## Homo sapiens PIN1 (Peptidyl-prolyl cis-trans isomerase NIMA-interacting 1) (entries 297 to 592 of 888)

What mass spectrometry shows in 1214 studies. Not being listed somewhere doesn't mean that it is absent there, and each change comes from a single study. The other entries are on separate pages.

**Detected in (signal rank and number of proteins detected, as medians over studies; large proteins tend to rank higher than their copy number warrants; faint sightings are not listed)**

• SNU-C5 cells | #1900 of 8000 (1 study)
• bronchial epithelial cells (Homo sapiens with Severe acute respiratory syndrome-related coronavirus) | #1600 of 5400 (1 study)
• blood serum | #780 of 1300 (1 study)
• Huh1 cells | #1700 of 5900 (2 studies, 1500 to 1800)
• meibomian gland carcinoma cells | #1300 of 3800 (1 study)
• high-grade glioma | #1300 of 3500 (2 studies, 1200 to 1300)
• A375 cells | #1700 of 6000 (13 studies, middle half 1200 to 2300)
• pancreatic stellate cells | #700 of 1000 (1 study)
• HepaRG cells | #1000 of 2200 (2 studies, 950 to 1100)
• HFE cells | #890 of 1700 (1 study)
• blood platelets | #1300 of 3700 (2 studies, 940 to 1700)
• monocytes | #1300 of 3400 (2 studies, 750 to 1800)
• cortical organoids | #1500 of 4800 (5 studies, 780 to 2200)
• SD-1 cells | #1700 of 5700 (1 study)
• skeletal muscle | #1000 of 2100 (16 studies, middle half 780 to 1300)
• KG-1 cells | #1700 of 6000 (1 study)
• regulatory T cells | #1200 of 3100 (1 study)
• NB1 cells | #2000 of 8300 (2 studies, 850 to 3200)
• dermal microvascular endothelial cells | #1800 of 6700 (2 studies, 1100 to 2500)
• RCC4 cells | #1700 of 6300 (1 study)
• C1R cells | #1000 of 2200 (1 study)
• cortical plate | #1100 of 2600 (1 study)
• hepatocyte-like cells | #1300 of 3300 (1 study)
• KMS-34 cells | #1500 of 4700 (1 study)
• choroid plexus organoids | #1800 of 6300 (1 study)
• retina | #1400 of 4100 (2 studies)
• BEAS-2B cells | #1600 of 5100 (2 studies, 680 to 2500)
• low-grade serous ovarian carcinoma cell lines | #1600 of 5500 (1 study)
• bone marrow mesenchymal stem cells | #1400 of 4000 (3 studies, 630 to 1900)
• osteosarcoma cells | #1900 of 7100 (1 study)
• H1975 cells | #1200 of 3000 (1 study)
• OE19 cells | #1300 of 3200 (1 study)
• visceral adipose tissue | #880 of 1600 (1 study)
• HFF-1 cells | #1500 of 4700 (4 studies, 1300 to 2100)
• synovial fibroblasts | #1400 of 4100 (2 studies, 960 to 1900)
• neuroblastoma cells | #1400 of 3800 (1 study)
• glioma stem cells | #2100 of 8500 (2 studies, 1000 to 3100)
• 143B cells | #1500 of 4500 (1 study)
• HGEK-16 gingival keratinocytes (Homo sapiens with Aggregatibacter aphrophilus) | #1300 of 3300 (1 study)
• Patu-T cells | #1200 of 2800 (1 study)
• monocyte-derived mature dendritic cells (Homo sapiens with Human alphaherpesvirus 1) | #1400 of 3900 (1 study)
• medulloblastoma tumor | #2100 of 8300 (1 study)
• activated CD4+ T cells | #1300 of 3400 (1 study)
• PLB-985 cells | #1800 of 5900 (1 study)
• Calu-3 cells (Homo sapiens with Severe acute respiratory syndrome coronavirus 2) | #2000 of 7400 (4 studies, 1800 to 3700)
• HGEK-16 gingival keratinocytes (Homo sapiens with Aggregatibacter aphrophilus with Aggregatibacter actinomycetemcomitans) | #1300 of 3300 (1 study)
• MKN cells | #1100 of 2200 (1 study)
• LS174T cells | #1600 of 4700 (2 studies, 1200 to 2000)
• ReN-derived astrocytes | #1100 of 2300 (1 study)
• A549 cells (Homo sapiens with Severe acute respiratory syndrome coronavirus 2) | #1500 of 4100 (4 studies, 1000 to 3100)
• THP-1 cells (Homo sapiens with Semliki Forest virus) | #1600 of 4900 (1 study)
• podocytes | #1200 of 2700 (2 studies, 960 to 1400)
• bronchial epithelial cells | #1600 of 4600 (2 studies)
• heart left ventricle | #1500 of 4300 (4 studies, 1200 to 2000)
• DU145 cells | #1800 of 6200 (2 studies, 1500 to 2100)
• thoracic aorta | #1900 of 6800 (1 study)
• BJ-5ta cells | #1900 of 6400 (1 study)
• coronary artery endothelial cells | #1500 of 3900 (4 studies, 1200 to 2000)
• mural thrombus | #970 of 1700 (1 study)
• Huh7 cells (Homo sapiens with Severe acute respiratory syndrome coronavirus 2) | #1800 of 5900 (2 studies)
• thymus | #1300 of 3100 (1 study)
• intestine | #1100 of 2200 (1 study)
• iPSC-derived midbrain progenitor cells | #1900 of 6700 (1 study)
• MIA PaCa-2 cells | #1800 of 6100 (9 studies, middle half 1400 to 2400)
• coronary artery smooth muscle cells | #1400 of 3600 (2 studies, 1200 to 1600)
• KM12 cells | #1800 of 5500 (2 studies, 1300 to 2200)
• SQ20B cells | #1300 of 3200 (1 study)
• THP-1 cells (Homo sapiens with Mycobacterium marinum) | #1300 of 3100 (1 study)
• iPSC-derived macrophages | #1700 of 5300 (3 studies, 1500 to 2400)
• platelets | #1400 of 3300 (6 studies, 300 to 2100)
• cultured breast cell line | #2000 of 6900 (1 study)
• OCI-Ly1 cells | #2100 of 7900 (1 study)
• lung | #1600 of 4700 (7 studies, 1400 to 2100)
• melanoma | #2000 of 7300 (3 studies, 1300 to 3600)
• KBM-7 cells | #2100 of 7500 (1 study)
• induced regulatory T cells | #1400 of 3500 (1 study)
• SEM cells | #2200 of 8100 (1 study)
• 1BR3-hTERT cells | #2100 of 7400 (1 study)
• LPS141 cells | #2000 of 6600 (1 study)
• SUIT-2 cells | #1200 of 2500 (1 study)
• cortical neurons | #1100 of 2200 (1 study)
• PNT1A cells | #1800 of 5300 (1 study)
• meningioma | #1100 of 2100 (1 study)
• prefrontal cortex | #980 of 1600 (3 studies, 600 to 1200)
• pancreatic tumor | #2200 of 8200 (2 studies, 2000 to 2300)
• SIG-M5 cells | #1800 of 5800 (1 study)
• T47D cells | #1700 of 4800 (7 studies, 990 to 3800)
• Caco-2 cells (Homo sapiens with Severe acute respiratory syndrome coronavirus 2) | #1700 of 4900 (3 studies, 1600 to 2600)
• Huh7 cells (Homo sapiens with SARS coronavirus) | #1900 of 6500 (1 study)
• cervical squamous cell carcinoma cells | #1900 of 6300 (1 study)
• conventional CD4+ T cells | #1300 of 3000 (1 study)
• heart | #1400 of 3500 (4 studies, 1100 to 1800)
• vertebra | #1800 of 5700 (1 study)
• bone marrow stromal stem cells | #1500 of 3700 (1 study)
• kidney cortex | #1700 of 4600 (2 studies, 1500 to 1800)
• HK-2 cells (Homo sapiens with Severe acute respiratory syndrome coronavirus 2) | #1600 of 4300 (1 study)
• bone marrow mesenchymal stromal cells | #1900 of 5800 (1 study)
• H1299 cells | #2100 of 7300 (3 studies, 1200 to 2100)
• adrenal medulla | #1200 of 2400 (1 study)
• bone marrow | #1500 of 3800 (2 studies, 1200 to 1900)
• WM239A cells | #2100 of 7200 (1 study)
• jejunal enteroids | #2000 of 6700 (1 study)
• KGN cells | #1600 of 4100 (3 studies, 1400 to 1600)
• cancer-associated fibroblasts | #2000 of 6700 (2 studies, 1300 to 2700)
• A431 cells | #2200 of 7900 (3 studies, 1700 to 2200)
• NCI-H23 cells | #1900 of 6100 (2 studies, 1300 to 2500)
• SeAx cells | #1500 of 3500 (1 study)
• DKFZ-BT66 cells | #1900 of 5700 (1 study)
• NALM-6 cells | #2300 of 8100 (1 study)
• TIG-3 cells | #2000 of 6700 (1 study)
• osteoblasts | #2100 of 7100 (1 study)
• CHME3 cells | #1500 of 3800 (1 study)
• cultured cancer cells | #2300 of 8300 (1 study)
• SK-MEL-239 cells | #1700 of 4700 (1 study)
• RD cells (Homo sapiens with Enterovirus A71) | #1300 of 2600 (1 study)
• interventricular septum | #1900 of 5400 (1 study)
• patient-derived glioblastoma cells | #1600 of 4100 (1 study)
• lung microvascular endothelial cells | #1700 of 4600 (1 study)
• H4 cells | #1800 of 5100 (1 study)
• primary hepatocytes | #1900 of 5400 (2 studies, 1500 to 2200)
• 2102Ep cells | #1400 of 3200 (1 study)
• AML blasts | #1900 of 5800 (2 studies, 1500 to 2300)
• N/TERT keratinocytes | #1700 of 4700 (1 study)
• CHLA-266 cells | #1300 of 2700 (1 study)
• tear fluid | #1300 of 2500 (2 studies, 840 to 1700)
• NCI-H292 cells | #2000 of 6000 (1 study)
• mitral valve | #1400 of 3000 (1 study)
• LM3 cells | #1900 of 5300 (1 study)
• WPMY-1 cells | #1400 of 3100 (1 study)
• Hs 766T cells | #1300 of 2700 (1 study)
• CD3+ T cells | #1400 of 3100 (1 study)
• urothelial cells (Homo sapiens with BK polyomavirus) | #2200 of 7500 (1 study)
• MOLT-4 cells | #1900 of 5600 (2 studies, 1900 to 2000)
• esophagus | #1700 of 4600 (4 studies, 1400 to 2800)
• U2OS cells | #2100 of 6500 (14 studies, middle half 1600 to 2700)
• H4 neuroglioma cells | #1500 of 3500 (1 study)
• monocyte-derived macrophages | #2000 of 5700 (7 studies, 1200 to 3200)
• brain microvascular endothelial cells | #1800 of 4900 (5 studies, 1300 to 2300)
• HGEK-16 gingival keratinocytes | #1400 of 3100 (1 study)
• MCF10A cells | #2000 of 6000 (8 studies, middle half 1700 to 3200)
• SK-MEL-28 cells | #2200 of 7000 (2 studies, 2000 to 2400)
• gastric cancer cell lines | #2200 of 7500 (1 study)
• dermal lymphatic endothelial cells | #1800 of 4600 (1 study)
• HCA2 fibroblasts | #1200 of 2000 (1 study)
• bronchoalveolar lavage fluid | #1800 of 4600 (1 study)
• giant cell tumor of bone cells | #2200 of 7000 (1 study)
• LNCaP-abl cells | #1100 of 1900 (1 study)
• kidney tubular epithelial cells | #2500 of 9200 (1 study)
• internal thoracic artery endothelial cells | #1400 of 3000 (1 study)
• ventricular zone | #1300 of 2600 (1 study)
• skin fibroblasts | #1800 of 4500 (6 studies, 930 to 2300)
• embryonic stem cells | #2200 of 7100 (6 studies, 1100 to 3200)
• brown adipocytes | #1500 of 3100 (1 study)
• OCI-AML2 cells | #1900 of 5200 (2 studies)
• dermal fibroblasts | #1900 of 5000 (9 studies, middle half 1700 to 2800)
• HFF-1 cells (Homo sapiens with Monkeypox virus) | #1500 of 3000 (1 study)
• MRC-5 cells (Homo sapiens with Simian adenovirus Y25 with Severe acute respiratory syndrome coronavirus 2) | #2000 of 5900 (1 study)
• urothelial cells | #2300 of 7500 (1 study)
• pheochromocytoma cells | #1600 of 3600 (1 study)
• SUM159PT cells | #2000 of 5600 (5 studies, 1000 to 2700)
• SK-MEL-2 cells | #2200 of 6600 (1 study)
• NT2-D1 cells | #1800 of 4800 (1 study)
• C-28/I2 cells | #1600 of 3800 (1 study)
• lung adenocarcinoma cells | #2200 of 7100 (2 studies, 1800 to 2700)
• HCT116 cells | #2000 of 5600 (30 studies, middle half 1500 to 2400)
• OCI-AML3 cells | #1800 of 4300 (3 studies, 1200 to 1900)
• ARPE-19 cells | #2200 of 6600 (2 studies, 1300 to 3100)
• MAST109 cells | #2500 of 8700 (1 study)
• HT-29 cells | #2300 of 7500 (5 studies, 1500 to 3100)
• THP-1 macrophages | #1900 of 4900 (7 studies, 710 to 4100)
• SUIT-2.028 cells | #1100 of 1700 (1 study)
• right ventricle myocardium | #1400 of 2600 (1 study)
• RKO cells | #2000 of 5600 (8 studies, middle half 1700 to 2200)
• A549 cells (Homo sapiens with Influenza B virus) | #2000 of 5300 (1 study)
• colon | #1800 of 4400 (5 studies, 1100 to 2600)
• pancreatic β-like cell spheroids | #1300 of 2400 (1 study)
• jejunal enterocytes | #2100 of 6200 (1 study)
• pelvis | #2000 of 5400 (1 study)
• esophageal epithelium | #1400 of 2500 (1 study)
• HaCaT cells | #1900 of 4900 (6 studies, 820 to 2100)
• iPSC-derived cardiac cells | #2300 of 6800 (1 study)
• HPDE cells | #1400 of 2500 (1 study)
• colon goblet cells | #2200 of 6800 (1 study)
• skeletal muscle myotubes | #1600 of 3600 (1 study)
• T cells | #1700 of 3900 (6 studies, 320 to 2200)
• soleus muscle | #1900 of 4700 (2 studies, 1600 to 2100)
• HaCaT cells (Homo sapiens with Human alphaherpesvirus 1) | #2100 of 5800 (1 study)
• olfactory neuroepithelial cells | #1500 of 2900 (1 study)
• CD8+ T cell clones | #1500 of 2800 (1 study)
• Calu-3 cells | #2400 of 7400 (2 studies, 1900 to 2800)
• PL45 cells | #1400 of 2500 (1 study)
• astrocytes | #1700 of 4000 (3 studies, 1100 to 3000)
• colon submucosa/wall | #1500 of 3000 (1 study)
• BT-474 cells | #2100 of 5800 (4 studies, 1500 to 3800)
• OCI cells | #1500 of 2900 (1 study)
• SK-BR-3 cells | #2100 of 5700 (2 studies, 880 to 3300)
• naive T cells | #2000 of 5400 (1 study)
• MCF-7 cells | #2000 of 5400 (25 studies, middle half 1600 to 2900)
• stem cell-derived cerebral organoids | #2100 of 5600 (1 study)
• HMC3 cells | #2500 of 8100 (2 studies, 2200 to 2800)
• JHOC-5 cells | #2300 of 6900 (2 studies, 1500 to 3100)
• cytotrophoblast progenitor cells | #1500 of 2900 (1 study)
• cultured adipocytes | #2200 of 6000 (1 study)
• bone marrow mesenchymal progenitor cells | #1700 of 3500 (1 study)
• cholangiocytes | #2400 of 7500 (1 study)
• endometrium | #1800 of 4000 (1 study)
• jejunal mucosa | #2300 of 6400 (1 study)
• BT-549 cells | #2200 of 5900 (4 studies, 1300 to 3800)
• fibroblasts (Homo sapiens with human cytomegalovirus) | #2300 of 6600 (1 study)
• DAOY cells | #2200 of 5900 (2 studies, 2000 to 2400)
• monocyte-derived mature dendritic cells (Homo sapiens with Human alphaherpesvirus 2) | #1800 of 3900 (1 study)
• myoblasts | #1500 of 2700 (2 studies, 1200 to 1800)
• skull | #1900 of 4200 (2 studies, 1500 to 2300)
• SGBS preadipocytes | #1500 of 2600 (1 study)
• myocardium | #1500 of 2800 (1 study)
• breast cell lines | #1400 of 2300 (1 study)
• skin-derived mast cells | #1900 of 4100 (1 study)
• right atrial appendage | #1800 of 3900 (1 study)
• ME-1 cells | #2200 of 5800 (1 study)
• pancreatic cancer cells | #2300 of 6300 (3 studies, 2000 to 3300)
• umbilical cord blood | #1400 of 2200 (1 study)
• Caco-2 cells | #2200 of 5700 (4 studies, 1400 to 4500)
• breast | #2200 of 5900 (1 study)
• glioblastoma stem cells | #1700 of 3400 (1 study)
• HepG2 cells | #2300 of 6200 (19 studies, middle half 1600 to 2900)
• H226 cells | #1700 of 3100 (1 study)
• AGS cells | #2100 of 5300 (3 studies, 2100 to 3200)
• HFF-1 cells (Homo sapiens with Human betaherpesvirus 5) | #2100 of 5100 (1 study)
• stratum corneum | #1800 of 3500 (1 study)
• T-ALL cells | #2000 of 4800 (2 studies, 1300 to 2800)
• ovarian clear cell carcinoma cells | #2300 of 6100 (1 study)
• A549-hACE2 cells | #2400 of 6700 (1 study)
• EBC-1 cells | #2100 of 5000 (2 studies, 1700 to 2500)
• A549-hACE2 cells (Homo sapiens with Severe acute respiratory syndrome coronavirus 2) | #2400 of 6700 (1 study)
• circulating osteoprogenitor cells | #1600 of 2900 (1 study)
• ACH-3P cells | #1500 of 2600 (1 study)
• ovarian tumor | #2600 of 7300 (3 studies, 1800 to 2900)
• OE33 cells | #2000 of 4600 (2 studies, 1700 to 2300)
• A673 cells | #2300 of 5900 (2 studies, 1500 to 3100)
• exocrine pancreas | #2300 of 5800 (2 studies, 2200 to 2400)
• HFFF-TERT fibroblasts | #2500 of 6900 (2 studies, 2100 to 2900)
• pancreatic duct-like organoids | #2200 of 5200 (2 studies, 2000 to 2400)
• MCF7 and T47D cells | #2600 of 7400 (1 study)
• SCaBER cells | #2200 of 5400 (1 study)
• nasal epithelium ALI culture | #2000 of 4300 (1 study)
• breast tumor | #1900 of 4100 (7 studies, 720 to 2900)
• AsPC-1 cells | #2200 of 5300 (2 studies, 1800 to 2700)
• GSC456 glioblastoma stem cells | #2500 of 7000 (1 study)
• gingival crevicular fluid (Homo sapiens with microbial community) | #1500 of 2500 (1 study)
• monocyte-derived mature dendritic cells | #1900 of 3900 (1 study)
• pluripotent stem cells | #2300 of 5600 (1 study)
• trigeminal ganglion | #1500 of 2300 (1 study)
• SK-N-SH cells (Homo sapiens with West Nile virus) | #1700 of 3200 (1 study)
• adipose-derived stem cells | #1700 of 3100 (1 study)
• skin tumor | #2500 of 6500 (1 study)
• neutrophils | #1600 of 2800 (4 studies, 1200 to 1900)
• Hs 578T cells | #2300 of 5600 (2 studies, 1900 to 2700)
• BxPC-3 cells | #1800 of 3300 (3 studies, 1600 to 1800)
• HFFF-TERT fibroblasts (Homo sapiens with Vaccinia virus) | #2600 of 6900 (2 studies, 2200 to 2900)
• embryoid bodies | #2600 of 7200 (1 study)
• endothelial cells | #2000 of 4300 (1 study)
• JSQ-3 cells | #1800 of 3300 (1 study)
• aortic valve | #1900 of 3800 (1 study)
• kidney | #1700 of 3200 (5 studies, 770 to 2200)
• iPS cells | #1900 of 3800 (4 studies, 1400 to 2400)
• KCNR cells | #2900 of 8700 (1 study)
• 451Lu cells | #2000 of 4000 (1 study)
• low-density neutrophils | #1800 of 3200 (1 study)
• HPAF-II cells | #1600 of 2700 (1 study)
• peripheral blood mononuclear cells | #2500 of 6100 (4 studies, 1000 to 3800)
• small airway | #1600 of 2600 (1 study)
• trophectoderm stem cells | #1700 of 3000 (1 study)
• prostate tumor orthograft (Homo sapiens with Mus musculus) | #1700 of 3000 (1 study)
• Kasumi-1 cells | #2100 of 4200 (3 studies, 1700 to 2200)
• NCI-H1568 cells | #2700 of 7200 (1 study)
• lung tumor | #2200 of 4700 (5 studies, 1400 to 2300)
• LM2 cells | #2700 of 7400 (1 study)
• 92-1 cells | #1700 of 2900 (1 study)
• nasal epithelium ALI culture (Homo sapiens with Severe acute respiratory syndrome coronavirus 2) | #2100 of 4300 (1 study)
• myoblasts (Homo sapiens with Zika virus) | #1800 of 3300 (1 study)
• honeycomb cyst airway | #1900 of 3500 (1 study)
• transplanted colon organoids | #2200 of 4700 (1 study)
• thrombus | #1500 of 2300 (1 study)
• neural stem cell spheroids | #1600 of 2600 (1 study)
• Ewing sarcoma xenograft tumors (Homo sapiens with Mus musculus) | #2400 of 5600 (1 study)
• bone marrow leukemic blasts | #1500 of 2200 (1 study)
• placental villi (Homo sapiens with Zika virus) | #1800 of 3200 (1 study)
• A431/CCKBR cells | #1900 of 3500 (1 study)
• SK-N-SH cells (Homo sapiens with Japanese encephalitis virus) | #1800 of 3200 (1 study)
• head and neck squamous cell carcinoma tumor | #3100 of 9200 (1 study)
• articular chondrocytes | #2800 of 7200 (1 study)
• Mast97 cells | #3000 of 8700 (1 study)
• foreskin fibroblasts | #1800 of 3000 (3 studies, 1500 to 3200)
• DKFZ-BT40 cells | #2400 of 5600 (1 study)
• metastatic pancreatic ductal adenocarcinoma tumor | #2700 of 7000 (1 study)
• SK-N-SH cells | #1900 of 3300 (1 study)